**MVB12A – Multivesicular body subunit 12A in Sus scrofa [A0A287AP77]**

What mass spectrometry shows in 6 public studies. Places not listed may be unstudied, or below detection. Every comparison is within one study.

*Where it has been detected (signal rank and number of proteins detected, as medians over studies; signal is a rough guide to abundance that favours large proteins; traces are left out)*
* pancreatic ductal organoids; #2400 of 8300 (1 study)
* lung; #2200 of 6100 (1 study)
* pancreas; #2500 of 6500 (2 studies, 2300 to 2600)
* anterior pituitary cells; #4100 of 6400 (1 study)

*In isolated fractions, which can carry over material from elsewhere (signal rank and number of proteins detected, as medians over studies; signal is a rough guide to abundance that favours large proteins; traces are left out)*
* milk, extracellular vesicles; #76 of 280 (1 study)